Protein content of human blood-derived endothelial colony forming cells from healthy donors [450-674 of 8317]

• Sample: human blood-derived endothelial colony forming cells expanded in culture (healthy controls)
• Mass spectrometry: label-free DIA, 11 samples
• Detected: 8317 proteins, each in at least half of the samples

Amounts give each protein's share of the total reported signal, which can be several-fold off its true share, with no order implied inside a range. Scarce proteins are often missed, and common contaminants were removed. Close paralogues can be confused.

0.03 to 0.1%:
• ACOT7 [O00154]
• ADSS2 [P30520]
• AK1 [P00568]
• AK2 [P54819]
• AK3 [Q9UIJ7]
• AKR1B1 [P15121]
• ALDH2 [P05091]
• ANXA4 [P09525]
• APEX1 [P27695]
• ARCN1 [P48444]
• ATP1B3 [P54709]
• ATP5F1C [P36542]
• BCAP31 [P51572]
• CAPZA1 [P52907]
• CCN1 [O00622]
• CMBL [Q96DG6]
• CMPK1 [P30085]
• CNN2 [Q99439]
• COPB2 [P35606]
• COX5A [P20674]
• COX5B [P10606]
• COX6C [P09669]
• COX7C [P15954]
• CTNNA1 [P35221]
• CTNND1 [O60716]
• CYCS [P99999]
• DDX17 [Q92841]
• DDX3X/DDX3Y [O00571]
• DLD [P09622]
• DSTN [P60981]
• ELOB [Q15370]
• EPPK1/PLEC [P58107]
• ERP44 [Q9BS26]
• ESD [P10768]
• F11R [Q9Y624]
• FBLN1 [P23142]
• G3BP1 [Q13283]
• G6PD [P11413]
• GLB1 [P16278]
• HEXB [P07686]
• HK1 [P19367]
• HM13 [Q8TCT9]
• HNRNPF [P52597]
• HNRNPL [P14866]
• HSPA1L [P34931]
• HYOU1 [Q9Y4L1]
• IDH1 [O75874]
• IGFBP7 [Q16270]
• ILF2 [Q12905]
• LAMA4 [Q16363]
• LAMC1 [P11047]
• LAMP2 [P13473]
• LGMN [Q99538]
• LMNB2 [Q03252]
• LSM3 [P62310]
• MAPRE1 [Q15691]
• MARCKS [P29966]
• MARCKSL1 [P49006]
• MATR3 [P43243]
• MYOF [Q9NZM1]
• NAGK [Q9UJ70]
• NCOA6 [Q14686]
• NEDD8 [Q15843]
• NHSL2 [Q5HYW2]
• NQO1 [P15559]
• NT5E [P21589]
• OSTC [Q9NRP0]
• PDLIM5 [Q96HC4]
• PODXL [O00592]
• PPIL1 [Q9Y3C6]
• PPP1CB [P62140]
• PPP2CB/PPP2CA [P62714]
• PRKDC [P78527]
• PROCR [Q9UNN8]
• PSMA5 [P28066]
• PSMB1 [P20618]
• PSMC3 [P17980]
• PTPN11 [Q06124]
• PXDN [Q92626]
• RAB11A/RAB11B [P62491]
• RAB5C [P51148]
• RAC1 [P63000]
• RARS1 [P54136]
• RBBP4/RBBP7 [Q09028]
• RBMX/RBMXL1 [P38159]
• REEP5 [Q00765]
• RPL18A [Q02543]
• RPL28 [P46779]
• RPL32 [P62910]
• RPS11 [P62280]
• RPS27L [Q71UM5]
• RSU1 [Q15404]
• SCLY [Q96I15]
• SEC23A [Q15436]
• SEPTIN7 [Q16181]
• SERBP1 [Q8NC51]
• SERPINB9 [P50453]
• SF3B2 [Q13435]
• SLC25A6 [P12236]
• SND1 [Q7KZF4]
• SNRPD3 [P62318]
• SRSF7 [Q16629]
• SSBP1 [Q04837]
• SUB1 [P53999]
• SURF4 [O15260]
• TCP1 [P17987]
• TPD52L2 [O43399]
• TPT1 [P13693]
• UBE2I [P63279]
• UFM1 [P61960]
• USP5 [P45974]
• VPS26A [O75436]
• YWHAH [Q04917]

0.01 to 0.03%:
• ACLY [P53396]
• AHCY [P23526]
• AKR1A1 [P14550]
• ALYREF [Q86V81]
• AP2M1 [Q96CW1]
• ASPH [Q12797]
• ATP1A1 [P05023]
• ATP6V0C [P27449]
• BID [P55957]
• CALD1 [Q05682]
• CAND1 [Q86VP6]
• CAPZA2 [P47755]
• CCT4 [P50991]
• CDC42BPB [Q9Y5S2]
• CLU [P10909]
• CNDP2 [Q96KP4]
• COL8A1 [P27658]
• COPB1 [P53618]
• COPZ1 [P61923]
• CSE1L [P55060]
• CTNNA2/CTNNA1 [P26232]
• CTNNB1 [P35222]
• CTSA [P10619]
• DBN1 [Q16643]
• DDT [P30046]
• DDX5 [P17844]
• DECR1 [Q16698]
• DPYSL3 [Q14195]
• EDF1 [O60869]
• EHD1 [Q9H4M9]
• EIF2S1 [P05198]
• EIF4H [Q15056]
• ELAVL1 [Q15717]
• ENG [P17813]
• ETFB [P38117]
• EZR [P15311]
• FBN1 [P35555]
• FH [P07954]
• FKBP10 [Q96AY3]
• FKBP2 [P26885]
• FKBP3 [Q00688]
• FUBP1 [Q96AE4]
• GAA [P10253]
• GLOD4 [Q9HC38]
• GRN [P28799]
• H2BC20P/H2BC19P [Q6DN03]
• HDGF [P51858]
• HEXA [P06865]
• HLA-A [P04439]
• HMOX2 [P30519]
• HTRA1 [Q92743]
• IMPDH2 [P12268]
• ITGA5 [P08648]
• LARS1 [Q9P2J5]
• LTA4H [P09960]
• LYPLA1 [O75608]
• MDH1 [P40925]
• NAXE [Q8NCW5]
• NDUFA4 [O00483]
• NID1 [P14543]
• NPEPPS [P55786]
• NUCB2 [P80303]
• OLA1 [Q9NTK5]
• PCYT1A [P49585]
• PDCD4 [Q53EL6]
• PLIN3 [O60664]
• PNN [Q9H307]
• PRDX4 [Q13162]
• PRMT1 [Q99873]
• PSMA6 [P60900]
• PSMA7 [O14818]
• PSMB2 [P49721]
• PSMB3 [P49720]
• PSMC2 [P35998]
• PTTG1IP [P53801]
• PUF60 [Q9UHX1]
• RAC2 [P15153]
• RAD23B [P54727]
• RALA [P11233]
• RDX [P35241]
• REXO2 [Q9Y3B8]
• RPL30 [P62888]
• RPL35 [P42766]
• RPL36A/RPL36AL [P83881]
• RPS17 [P08708]
• RPS23 [P62266]
• RRBP1 [Q9P2E9]
• RTCB [Q9Y3I0]
• RTRAF [Q9Y224]
• S100A13 [Q99584]
• SCARB2 [Q14108]
• SEC22B [O75396]
• SEPTIN2 [Q15019]
• SHMT2 [P34897]
• SNX3 [O60493]
• SRM [P19623]
• SRP9 [P49458]
• SRPX [P78539]
• SRSF2 [Q01130]
• SRSF9 [Q13242]
• SUCLG1 [P53597]
• SYNCRIP [O60506]
• TINAGL1 [Q9GZM7]
• TNPO1 [Q92973]
• TP53I3 [Q53FA7]
• TPP2 [P29144]
• TUT4 [Q5TAX3]
• TXNL1 [O43396]
• UQCRC1 [P31930]
• UQCRC2 [P22695]
• VAMP2/VAMP3 [P63027]
• VAMP5 [O95183]